**Staphylococcus aureus kdpD, Sensor histidine kinase KdpD**

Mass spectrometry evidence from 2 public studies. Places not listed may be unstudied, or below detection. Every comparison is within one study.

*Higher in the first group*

* Stk1 (pknB) disruption vs control sdrE disruption [Staphylococcus aureus USA300 JE2 transposon mutants grown overnight in Todd Hewitt broth]: 2.3x (n=4)

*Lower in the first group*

* monensin-resistant mutant 2 vs susceptible parent strain [Staphylococcus aureus USA300 JE2 strains grown in Mueller-Hinton broth]: 2.4x (n=2)
* monensin-resistant mutant 3 vs susceptible parent strain [Staphylococcus aureus USA300 JE2 strains grown in Mueller-Hinton broth]: 1.5x (n=2)
* monensin-resistant mutant 4 vs susceptible parent strain [Staphylococcus aureus USA300 JE2 strains grown in Mueller-Hinton broth]: 1.5x (n=2)